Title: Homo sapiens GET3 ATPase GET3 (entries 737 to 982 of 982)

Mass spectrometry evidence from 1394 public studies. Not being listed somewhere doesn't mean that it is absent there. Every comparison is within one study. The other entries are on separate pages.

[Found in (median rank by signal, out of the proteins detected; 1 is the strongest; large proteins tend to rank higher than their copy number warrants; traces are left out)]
Huh7 cells (Homo sapiens with Dengue virus) — rank 1100 of 1800 (1 study)
skeletal muscle myotubes — rank 1600 of 3400 (2 studies, 1500 to 1700)
placental villi — rank 1500 of 3200 (1 study)
CA1 region of hippocampus — rank 2000 of 5300 (1 study)
P12-ICHIKAWA cells — rank 1600 of 3300 (1 study)
HepaRG cells — rank 1300 of 2200 (3 studies, 1100 to 1300)
cancer cell lines — rank 2300 of 6900 (2 studies, 470 to 4100)
D283 Med cells — rank 2700 of 9600 (1 study)
perirhinal cortex — rank 1900 of 4900 (1 study)
ERα-CALUX cells — rank 1900 of 4700 (1 study)
1411H cells — rank 1300 of 2100 (1 study)
JJN-3 cells — rank 2600 of 8400 (1 study)
hepatocyte spheroids — rank 1600 of 3200 (3 studies, 1500 to 2000)
nasal mucosa — rank 1800 of 4000 (1 study)
left atrial appendage — rank 1300 of 2200 (1 study)
honeycomb cyst airway — rank 1700 of 3500 (1 study)
Flp-In T-REx 293 cells — rank 2600 of 8300 (1 study)
HaCaT cells (Homo sapiens with Human alphaherpesvirus 1) — rank 2100 of 5800 (1 study)
alveolar type 2 epithelial cells — rank 1400 of 2600 (1 study)
HFE145 cells — rank 1400 of 2400 (1 study)
cartilage chondrocytes — rank 1600 of 3100 (1 study)
Huh7 cells (Homo sapiens with Severe acute respiratory syndrome coronavirus 2) — rank 2200 of 5900 (2 studies, 1500 to 2900)
cortical neurons — rank 1300 of 2200 (1 study)
thyroid — rank 1300 of 1900 (3 studies, 1200 to 1300)
T2 cells — rank 2000 of 4700 (1 study)
myocardium — rank 1500 of 2800 (1 study)
exocrine pancreas parenchyma — rank 1400 of 2500 (1 study)
melanoma tumor — rank 1500 of 2700 (1 study)
luminal progenitor cells — rank 2200 of 5800 (1 study)
pancreatic neuroendocrine neoplasm — rank 2400 of 7000 (1 study)
1BR3-hTERT cells — rank 2500 of 7400 (1 study)
3D bone model — rank 1700 of 3300 (1 study)
mesangial cells — rank 2400 of 6800 (1 study)
carotid artery — rank 1400 of 2200 (1 study)
RD cells (Homo sapiens with Enterovirus A71) — rank 1500 of 2600 (1 study)
HepAD38 cells — rank 2000 of 4400 (1 study)
OCI-Ly1 cells — rank 2700 of 7900 (1 study)
ileum — rank 1800 of 3500 (1 study)
CFPAC-1 cells — rank 1400 of 2200 (2 studies)
soleus muscle — rank 2100 of 4700 (2 studies, 600 to 3600)
placenta — rank 1500 of 2500 (1 study)
urine — rank 1400 of 2000 (1 study)
A549 cells (Homo sapiens with Human adenovirus C serotype 5) — rank 2300 of 5600 (1 study)
293T cells (Homo sapiens with Severe acute respiratory syndrome coronavirus 2) — rank 2700 of 7600 (1 study)
hepatocytes — rank 2000 of 4100 (7 studies, 1700 to 2800)
Capan-2 cells — rank 1500 of 2400 (3 studies, 1400 to 1500)
stem cell-derived cerebral organoids — rank 2300 of 5600 (1 study)
RERF-LC-KJ cells — rank 1800 of 3300 (1 study)
metastatic pancreatic ductal adenocarcinoma tumor — rank 2600 of 7000 (1 study)
NUGC cells — rank 1500 of 2200 (1 study)
TIG-3 cells — rank 2600 of 6700 (1 study)
LNCaP AI cells — rank 2600 of 6700 (1 study)
KCNR cells — rank 3000 of 8700 (1 study)
MOLT-4 cells — rank 2400 of 5600 (2 studies, 2300 to 2500)
valve interstitial cells — rank 2800 of 7600 (1 study)
urothelial cells — rank 2800 of 7500 (1 study)
small airway — rank 1700 of 2600 (1 study)
HK-2 cells (Homo sapiens with Severe acute respiratory syndrome coronavirus 2) — rank 2200 of 4300 (1 study)
VL-17A cells — rank 2600 of 6100 (1 study)
activated CD4+ T cells — rank 2000 of 3400 (1 study)
urothelial cells (Homo sapiens with BK polyomavirus) — rank 2900 of 7500 (1 study)
intrahepatic cholangiocarcinoma cell lines — rank 1700 of 2700 (1 study)
ABC-1 cells — rank 1900 of 3300 (1 study)
Mast97 cells — rank 3200 of 8700 (1 study)
induced regulatory T cells — rank 2000 of 3500 (1 study)
fibroblastic foci — rank 1800 of 2700 (1 study)
tumor — rank 2700 of 6200 (1 study)
temporal lobe — rank 2100 of 3800 (1 study)
epithelium overlying fibroblastic foci — rank 1700 of 2500 (1 study)
RC-K8 cells — rank 3100 of 7800 (1 study)
Expi293F cells — rank 2000 of 3400 (1 study)
OCI cells — rank 1900 of 2900 (1 study)
Huh7 cells (Homo sapiens with MERS coronavirus) — rank 2900 of 6900 (1 study)
intestine — rank 1800 of 2600 (1 study)
Patu-T cells — rank 1900 of 2800 (1 study)
MAST109 cells — rank 3400 of 8700 (1 study)
MD55A3 cells — rank 3200 of 7700 (1 study)
embryoid bodies — rank 3500 of 7200 (1 study)
intracellular in epithelial cells (Pseudomonas aeruginosa with Homo sapiens) — rank 2700 of 4200 (1 study)
liver spheroids — rank 3500 of 5900 (1 study)

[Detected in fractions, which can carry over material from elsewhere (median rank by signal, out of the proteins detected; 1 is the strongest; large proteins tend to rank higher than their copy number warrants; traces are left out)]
MCF7 cells, cytosol — rank 130 of 810 (1 study)
P493-6 cells, membranes — rank 270 of 2700 (1 study)
brain white matter, myelin — rank 420 of 4600 (1 study)
foreskin fibroblasts, cytoplasm — rank 500 of 5900 (1 study)
blood plasma, extracellular vesicles — rank 340 of 2500 (3 studies, 320 to 800)
HEK293T cells, REEP5-positive ER membrane vesicles — rank 410 of 3700 (1 study)
IMR-90 cells, soluble fraction — rank 630 of 7100 (1 study)
fetal cortex cerebroids, insoluble extracellular matrix fraction — rank 380 of 2500 (1 study)
retinal pigment epithelium, mitochondria-enriched fraction — rank 510 of 4100 (1 study)
angular gyrus, Sarkosyl-soluble fraction — rank 510 of 4000 (1 study)
BEAS-2B cells, cytoplasm — rank 520 of 3800 (1 study)
fibroblasts, cytosol — rank 660 of 6100 (1 study)
Huh7 cells, polysomes (Homo sapiens with Dengue virus) — rank 260 of 880 (1 study)
fibroblasts, cytosol (Homo sapiens with Murine respirovirus) — rank 680 of 5900 (1 study)
engineered vascular tissue, soluble extract — rank 800 of 8100 (1 study)
THP-1 macrophages, lipid droplets — rank 360 of 1600 (1 study)
fetal cortex cerebroids, soluble ECM fraction — rank 490 of 2800 (1 study)
HEK293F cells, cytoplasm — rank 710 of 5700 (1 study)
engineered vascular tissue, ECM-enriched extract (guanidine) — rank 860 of 7800 (1 study)
PC-3 cells, extracellular vesicles — rank 630 of 3600 (1 study)
fetal cortex cerebroids, cellular CHAPS-soluble fraction — rank 560 of 2700 (1 study)
MDA-MB-231 cells, cytosol — rank 730 of 4200 (1 study)
HEK293T cells, microsomes — rank 900 of 6400 (1 study)
spinal cord, synaptoneurosomes — rank 850 of 5500 (1 study)
neuroblastoma xenograft, plasma membrane — rank 760 of 4400 (1 study)
MDA-MB-231 cells, sheddome supernatant — rank 520 of 2100 (1 study)
virions (Human betaherpesvirus 5 with Homo sapiens) — rank 630 of 2800 (1 study)
HEK293 cells, cytosol — rank 730 of 3500 (1 study)
MIA PaCa-2 cells, membranes — rank 600 of 2300 (1 study)
retina, RIPA buffer extract — rank 850 of 4600 (1 study)
BLaER1 cells, chromatin — rank 900 of 4800 (1 study)
C-33 A cells, cytoplasm — rank 630 of 2300 (1 study)
rhabdomyosarcoma cells, membranes — rank 880 of 4500 (1 study)
angular gyrus, sarkosyl-insoluble fraction — rank 1200 of 7500 (1 study)
iPSC-derived cortical neurons, insoluble fraction — rank 770 of 3200 (1 study)
NB-EBC1 cells, plasma membrane — rank 970 of 5000 (1 study)
PC-3 cells, membranes — rank 950 of 4600 (1 study)
umbilical vein endothelial cells, mitochondria — rank 770 of 2900 (1 study)
NGP cells, plasma membrane — rank 1100 of 5500 (1 study)
NLF cells, plasma membrane — rank 970 of 4300 (1 study)
cerebral cortex, microvessels — rank 1200 of 6100 (1 study)
A549 cells, late endosomes (Homo sapiens with Influenza A virus) — rank 1300 of 7200 (1 study)
Jurkat cells, extracellular vesicles — rank 1100 of 4600 (1 study)
NBL-S cells, plasma membrane — rank 1200 of 4800 (1 study)
SK-N-BE(2)-C cells, plasma membrane — rank 1200 of 4900 (1 study)
MDA-MB-231 cells, nucleus — rank 1300 of 4600 (1 study)
IMR-90 cells, insoluble fraction — rank 1700 of 7300 (1 study)
A549 cells, early endosomes (Homo sapiens with Influenza A virus) — rank 1800 of 7400 (1 study)
fibroblasts, organelles (Homo sapiens with Murine respirovirus) — rank 1800 of 6700 (1 study)
fibroblasts, organelles — rank 1900 of 6700 (1 study)

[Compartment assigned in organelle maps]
cytosol — U2OS cells, HFFF2 cells, SGBS preadipocytes, iPSC-CMs, A549 cells
dense cytosol — MRC-5 cells, fibroblasts
cytoplasm — MRC-5 cells, fibroblasts

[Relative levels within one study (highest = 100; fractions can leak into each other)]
RKO cells 100, induced pluripotent stem cells 45, HT-29 cells 34
OCI-AML5 cells 100, U-937 cells 84, ME-1 cells 81, SET-2 cells 75, down to RS4;11 cells 33
COR-L24 cells 100, KYSE-270 cells 72, TT cells 50, SU.86.86 cells 29
SK-N-AS cells 100, CAL-33 cells 75, Jurkat cells 58, HEK293T cells 38
NCI-H1975 cells 100, SK-MEL-2 cells 84, MCF7 cells 80, NCI-H2030 cells 77, down to K562 cells 45
U266 cells extracellular vesicles 100, MM.1S cells extracellular vesicles 22, H929 cells extracellular vesicles 18
Panc 10.05 cells 100, MIA PaCa-2 cells 93, SW1990 cells 61, AsPC-1 cells 53, down to HPAC cells 40
PH5CM-LTb1 cells 100, HLE cells 98, PLC/PRF/5 cells 94, PH5CH-LTm cells 91, down to HepG2 cells 50
OVSAHO cells 100, CaOV3 cells 78, SK-OV-3 cells 67, IGROV1 cells 47, down to NIH:OVCAR-3 cells 21
fractions of neural stem cells: cytosol 100, whole 89, nucleus 29
MOLM-16 cells 100, K562 cells 56, NOMO-1 cells 36
fractions of HEK293T cells: REEP5-positive ER membrane vesicles 100, microsomes 49, whole 20

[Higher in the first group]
human 22Rv1 prostate cancer cells | PeS-9 (4 µM, 48 h) vs DMSO vehicle | 2-fold (n=3)
human Calu-3 cells | SARS-CoV-2 infection (24 h) vs mock | 1.3-fold (n=3)
human cerebral organoids derived from stem cells | day 120 vs day 0 of differentiation | 1.4-fold (n=4)
cerebrospinal fluid from human donors | 1% blood spike-in vs no blood | 1200-fold (n=4)
10-week cortical organoids differentiated from human induced pluripotent stem cells vs human induced pluripotent stem cells (UCLiOO017-A-1 line) | cortical organoids (IDMA medium) vs undifferentiated iPSCs | 2.9-fold (n=3)
10-week cortical organoids differentiated from human induced pluripotent stem cells vs human induced pluripotent stem cells (UCLiOO017-A-1 line) | cortical organoids (BrainPhys medium) vs undifferentiated iPSCs | 3.3-fold (n=3)
conditioned medium of human H1299 leader subpopulation cells vs conditioned medium of human H1299 follower subpopulation cells | leader vs follower subpopulation | 2.4-fold (n=4)
human neocortex-derived neuroepithelial stem cell cultures | 30 days of differentiation vs undifferentiated stem cells | 1.9-fold (n=3)
human neocortex-derived neuroepithelial stem cell cultures | 60 days of differentiation vs undifferentiated stem cells | 2-fold (n=3)
human neocortex-derived neuroepithelial stem cell cultures | 90 days of differentiation vs undifferentiated stem cells | 2.2-fold (n=3)
human neocortex-derived neuroepithelial stem cell cultures | 120 days of differentiation vs undifferentiated stem cells | 2.1-fold (n=2)
laser-microdissected epithelial cells from human fallopian tube lesions and high-grade serous carcinoma | invasive carcinoma vs FOXJ1-negative epithelium | 1.6-fold (n=6)
human HCC827 lung adenocarcinoma cells | gefitinib-resistant HCC827/GR vs parental HCC827 | 5.2-fold (n=3)
mitochondria isolated from human HEK293 cells | MG132 vs untreated, in wild type | 3.7-fold (n=3)
CD34-positive hematopoietic stem cells from mobilized peripheral blood of healthy donors, expanded in vitro | 14 days on 3D PDMS scaffolds vs day 0 | 1.5-fold (n=4)
immature hepatocytes (day 16 of differentiation) derived from human embryonic stem cells | HNF4A DNA-binding domain deletion vs wild type, at day 16 | 1.5-fold (n=4)
human HT-1080 cells | PSTK knockout vs wild type | 1.6-fold (n=5)
human HT-29 colorectal adenocarcinoma cells | 50 µM mitragynine (24 h) vs DMSO vehicle | 1.5-fold (n=5)
intestinal biopsies (ileum or colon) from newly diagnosed, treatment-naive patients and healthy controls | Crohn's disease vs healthy control | 1.8-fold (n=67)
human K562 chronic myeloid leukemia cells and their imatinib-resistant derivative ImR | imatinib-resistant ImR vs parental K562, both drug-free | 1.4-fold (n=4)
human MDA-MB-231 triple-negative breast cancer cells | cisplatin-resistant vs cisplatin-sensitive | 1.9-fold (n=3)
formalin-fixed paraffin-embedded pancreas tissue from people | pancreatoblastoma vs normal | 1.5-fold (n=9)
human PC3 prostate cancer cells vs human RWPE-1 benign prostate epithelial cells | PC3 prostate cancer cells vs benign RWPE-1 cells, both in MEM | 1.6-fold (n=3)
human ReNcell neural stem cells differentiated into neurons | day 8 vs day 0 of neuronal induction, 2D culture | 1.5-fold (n=2)
human ReNcell neural stem cells differentiated into neurons | day 18 vs day 0 of neuronal induction, 2D culture | 1.7-fold (n=2)
human SH-SY5Y neuroblastoma cells | differentiation for 10 days vs undifferentiated, wild type | 1.6-fold (n=3)
PMA-differentiated human THP-1 macrophages vs human THP-1 cells | PMA-differentiated M0 macrophages vs undifferentiated THP-1 monocytes | 1.5-fold (n=3)
extracellular vesicles from human U266 multiple myeloma cells vs extracellular vesicles from human MM.1s multiple myeloma cells | U266 EVs vs MM.1s EVs | 4-fold (n=3)
human WERI-RB1 retinoblastoma cells | etoposide-resistant WERI-ETOR vs parental WERI-RB1 | 1.8-fold (n=5)
human WI-38 fibroblast cells | aging vs control | 1.4-fold

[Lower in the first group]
human bone marrow reticulocytes vs human circulating reticulocytes isolated from peripheral blood | bone marrow (immature) reticulocytes vs circulating reticulocytes | 2.4-fold (n=4)
human HCT116 colorectal cancer cells | CSC-enriched spheroids in serum-free 3D culture vs adherent parental cells in serum-containing medium | 1.6-fold (n=3)
cytosolic fraction of human HEK293 cells | MG132 vs untreated, in Tim8b knockout | 1.5-fold (n=3)
secreted proteins in serum-free conditioned medium of human HS-5 bone marrow stromal cells | LYN knockout vs wild type | quantified only in LYN WT (n=3)
H9 human embryonic stem cells differentiating into induced neurons by NGN2 induction | day 8 vs day 0 of neuronal differentiation | 1.4-fold (n=2)
human Ff-I01 iPSCs differentiated into hepatocyte-like cells in 2D culture | day 11 of differentiation vs day 0 iPSCs | 1.6-fold (n=3)
human Ff-I01 iPSCs differentiated into hepatocyte-like cells in 2D culture | day 13 of differentiation vs day 0 iPSCs | 1.8-fold (n=3)
human Ff-I01 iPSCs differentiated into hepatocyte-like cells in 2D culture | day 17 of differentiation vs day 0 iPSCs | 2.3-fold (n=2)
human Ff-I01 iPSCs differentiated into hepatocyte-like cells in 2D culture | day 21 of differentiation vs day 0 iPSCs | 2.2-fold (n=3)
human K029A melanoma cells | chronic BRAF-inhibitor resistant vs parental, both DMSO-treated | 1.3-fold (n=3)
adjacent non-tumour kidney tissue from patients with chromophobe renal cell carcinoma | chromophobe renal cell carcinoma tumour vs adjacent healthy kidney tissue | 1.6-fold (n=10)
human KM-12 colorectal cancer cells | 100 nM CG-428 (2 h) vs DMSO | 1.6-fold (n=3)
fresh-frozen tumour tissue from patients with liver or bile duct cancers | hepatocellular carcinoma vs intrahepatic cholangiocarcinoma on normal liver | 1.9-fold (n=6)
human PaTu-8902 pancreatic cancer cells | 5 uM brequinar (24 h) vs DMSO | 1.8-fold (n=3)
human U-2 OS osteosarcoma cells | CPSF6 knockdown vs non-silencing control, both at 37 °C | 1.5-fold (n=4)
human U-2 OS osteosarcoma cells | CPSF6 knockdown vs non-silencing control, both at 39 °C | 1.6-fold (n=4)
human UM-Chor1 chordoma cells expressing Cas9 | TBXT-inhibiting DARPin D4 vs control DARPin E3_5, both with non-targeting sgRNA | 1.5-fold (n=3)

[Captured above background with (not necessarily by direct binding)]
human cerebrospinal fluid peptides in the flow-through of mixed-mode anion exchange glycopeptide enrichment | nanoparticle set B enrichment vs no nanoparticles | quantified only in Nanoparticle B (n=2)
streptavidin-enriched cross-linked proteins from doxycycline-inducible human CFBE41o- bronchial epithelial cells expressing F508del CFTR | VU439 probe vs vehicle (DMSO) | 4-fold (n=4)
streptavidin pull-downs of biotinylated proteins from human cells expressing TurboID constructs | TurboID-KCNK3 pull-down vs YFP or empty-vector control | quantified only in TurboID-KCNK3 (n=4)
affinity enrichments from human HEK293 cell extracts | ubiquitin bait vs empty beads | 24-fold (n=3)
affinity enrichments from human HEK293 cell extracts | pS65-ubiquitin bait vs empty beads | 19-fold (n=3)
affinity enrichments from human HEK293 cell extracts | non-hydrolyzable pS65-ubiquitin bait vs empty beads | 24-fold (n=3)
anti-GFP pull-downs from human HEK293 cells | GFP-NRBP1 pull-down vs wild-type cells (no GFP), both treated with 0.5 M sorbitol for 30 min | 2.5-fold (n=5, technical repeats)
antibody-guided proximity-labeling pull-downs from human HEK293T cells | anti-TOMM20 antibody vs control IgG | 9.5-fold (n=3)
Strep-Tactin pull-downs from human HEK293T cell lysate | ubiquitin pull-down vs empty beads | 230-fold (n=3)
Strep-Tactin pull-downs from human HEK293T whole cell extract | Strep-tagged ubiquitin pull-down vs empty beads | 3.7-fold (n=3)
anti-myc pull-downs from human HEK293T cells | EMC1-myc (Bpa variants) pull-down vs empty vector control | 8.2-fold (n=4)
anti-FLAG pull-downs from mitochondria of human HEK293T cells | TOMM22-FLAG pull-down vs empty vector pull-down, both after tBu-PhoX crosslinking | quantified only in TOMM22-FLAG crosslinked (n=5)
anti-ERα RIME pull-downs from human HepG2 cells stably expressing wild-type ERα vs IgG control RIME pull-downs from human HepG2 cells stably expressing ERα | ERα pull-down vs IgG control, wild-type ERα vehicle | quantified only in WT vehicle (n=2)
anti-His magnetic bead pull-downs from lysates of human Huh7 cells | His-VHHp62 pull-down vs beads without VHHp62 | quantified only in WT VHHp62 (n=3)
RIME pull-downs from human MCF-7 cells | ERα pull-down vs IgG, both DMSO-treated | quantified only in ER DMSO (n=4)
RIME pull-downs from human MCF-7 cells | ERα pull-down vs IgG, both dTRIM24-treated | quantified only in ER dTRIM24 (n=4)
RIME pull-downs from human MCF7 cells | anti-ER pull-down vs rabbit IgG, both DMSO-treated | 1400-fold (n=4)
anti-FLAG pull-downs from human MDA-MB-231 cells | Flag-UBL3 pull-down vs Flag empty vector | quantified only in Flag-UBL3 (n=3)
streptavidin pull-downs from human cells with doxycycline-induced NRAS Q61R expression after 14 days of senescence induction | 673A-Ald probe pull-down vs DMSO no-probe control | 3-fold (n=4)
streptavidin pull-downs from human cells with doxycycline-induced NRAS Q61R expression after 14 days of senescence induction | 673A-MA probe pull-down vs DMSO no-probe control | 9-fold (n=4)
GFP-trap pull-downs from human RPE1 WDR34-knockout cells stably expressing GFP-tagged proteins, after DSP cross-linking | GFP-WDR34 wild type pull-down vs GFP alone | 2.6-fold (n=3)
GFP-Trap pull-downs from human RPE1 WDR34 knockout cells stably expressing GFP-tagged proteins | GFP-WDR34 wild type pull-down vs GFP alone | 4.1-fold (n=2)
affinity enrichments from human SH-SY5Y cell extracts | ubiquitin bait vs empty beads | 2.4-fold (n=3)
streptavidin-type (NeutrAvidin) enrichment of probe-labelled proteins from human SJSA-1 cells | OB-b3 probe vs parent compound OB-b alone | quantified only in probe (n=4)
anti-GFP nanobody pull-downs from nuclear extracts of human U2OS cells | YFP-PML pull-down vs wild-type control pull-down, both treated with 1 uM arsenic for 2 h | 2.7-fold (n=4)

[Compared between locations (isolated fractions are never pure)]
guanidine-HCl extracts of thoracic aortic aneurysm tissue from patients | anion exchange early peak vs protein extract | 5.9-fold higher (n=3)
guanidine-HCl extracts of thoracic aortic aneurysm tissue from patients | heparin cation exchange peak vs protein extract | 5.4-fold lower (n=4)
Homo sapiens | blood outgrowth endothelial cells vs umbilical vein endothelial cells, both untreated | 1.5-fold lower (n=3)
extracellular vesicles isolated by density gradient from postmortem brain tissue of individuals with Alzheimer's disease | density fraction 4 (endo-lysosomal-enriched EVs) vs fraction 1 (plasma membrane-enriched EVs) | 2.2-fold higher (n=8)
extracellular vesicles isolated by density gradient from postmortem brain tissue of individuals with Alzheimer's disease | density fraction 8 vs fraction 1 | 1.9-fold higher (n=5)
archival FFPE triple-negative breast cancer tissue, laser-microdissected cellular neighborhoods | immune-enriched vs tumor-enriched cellular neighborhood | 1.7-fold higher (n=4)
FACS-sorted T cell populations from peripheral blood of healthy adult volunteers | MAIT cells vs non-MAIT CD8+ T cells | 2-fold higher (n=3)
Homo sapiens cultured cells | nucleus vs cytoplasm in mock-infected cells | 14-fold lower (n=4)
Homo sapiens | fibroblasts vs iPSCs | 1.5-fold higher (n=3)
Homo sapiens foreskin fibroblasts | nuclear vs cytoplasmic fraction, mock-infected | 4.1-fold lower (n=3)
Homo sapiens hCMEC/D3 cells | plasma membrane vs crude membrane in hCMEC/D3 cells | 1.6-fold lower (n=3)
Homo sapiens HEK293F cells | nuclear fraction vs cytoplasmic fraction | 5.4-fold lower (n=4)
human HEK293T cells expressing cleavable epitope-tagged REEP5 | microsomes vs cell lysate | 2.1-fold higher (n=3)
Homo sapiens | hepatic stellate cells vs hepatocytes | 2.5-fold higher (n=3)
Homo sapiens | HepG2 cells vs PH5CH hepatocytes | 1.5-fold lower (n=3)
Homo sapiens | hiPS cells vs HEK293 cells, both carrying inducible KRAB-dCas9 | 1.9-fold higher (n=3)
Homo sapiens | KURAMOCHI vs OVSAHO cells | 2.2-fold lower (n=6)
Homo sapiens | KURAMOCHI vs NIHOVCAR3 cells | 2.1-fold higher (n=6)
Homo sapiens | KURAMOCHI vs CAOV3 cells | 1.8-fold lower (n=6)
Homo sapiens | liver sinusoidal endothelial cells vs hepatocytes | 2.1-fold higher (n=3)
Homo sapiens | monocytes vs CD8+ T cells | 2.3-fold higher (n=4)
human neural stem cells | nucleus vs whole cell input | 3-fold lower (n=4)
human neural stem cells | nucleus vs cytosol | 3.5-fold lower (n=4)
Homo sapiens | stroma vs tumor epithelium | 1.5-fold higher (n=15)
Homo sapiens | PC3 vs 22RV1 cells, both vehicle controls in full medium | 3.4-fold higher (n=2)
Homo sapiens | RKO cells vs iPSCs | 2.1-fold higher (n=3)
Homo sapiens | SCC-25 cells vs HSC-6 cells | 1.6-fold higher (n=3)
Homo sapiens trophectoderm stem cells | extruded nanovesicles vs whole cell lysate | 3-fold lower (n=5)

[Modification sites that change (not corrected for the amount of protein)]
K38 acetylation (O43681): human HAP1 cells | HDAC3 knockout with catalytically inactive HDAC3 vs wild type | 1.4-fold lower (n=3)